Title: beta-PheRS (Phenylalanine--tRNA ligase beta subunit) in Drosophila melanogaster

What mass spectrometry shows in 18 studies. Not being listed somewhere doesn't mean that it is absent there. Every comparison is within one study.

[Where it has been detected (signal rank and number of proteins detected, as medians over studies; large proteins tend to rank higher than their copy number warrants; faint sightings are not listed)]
• preblastoderm embryo extract [#160 of 2500 (1 study)]
• male accessory gland [#320 of 1500 (1 study)]
• embryo [#410 of 1600 (1 study)]
• S2R+ cells [#700 of 4200 (1 study)]
• trachea [#300 of 700 (1 study)]
• prepupa [#1100 of 6900 (1 study)]
• female reproductive tract [#610 of 1700 (1 study)]
• testis [#1200 of 5700 (1 study)]
• whole body [#1200 of 4900 (2 studies, 810 to 1500)]
• head [#1200 of 4600 (4 studies, 620 to 1600)]
• S2 cells (Drosophila melanogaster with Cricket paralysis virus) [#670 of 1400 (1 study)]
• S2 cells [#680 of 1400 (1 study)]
• larva [#1400 of 5100 (2 studies)]
• flight muscle [#920 of 2200 (1 study)]
• midgut [#920 of 1900 (2 studies, 900 to 940)]

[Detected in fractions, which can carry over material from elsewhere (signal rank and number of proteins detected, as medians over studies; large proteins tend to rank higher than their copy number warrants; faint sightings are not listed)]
• L2-4 cells, cytoplasm [#530 of 3300 (1 study)]
• L2-4 cells, membranes [#830 of 3900 (1 study)]

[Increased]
• P. entomophila infection (6 h) vs uninfected [dissected guts of adult male Drosophila melanogaster]: 1.9x (n=5)
• P. entomophila infection (16 h) vs uninfected [dissected guts of adult male Drosophila melanogaster]: 2.4x (n=5)
• P. entomophila infection (16 h) vs uninfected [dissected guts of adult female Drosophila melanogaster]: 2.8x (n=5)

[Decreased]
• POLγ exonuclease-deficient mtDNA mutator vs tamas wild-type control [fat body of third instar Drosophila melanogaster larvae]: 1.5x (n=4)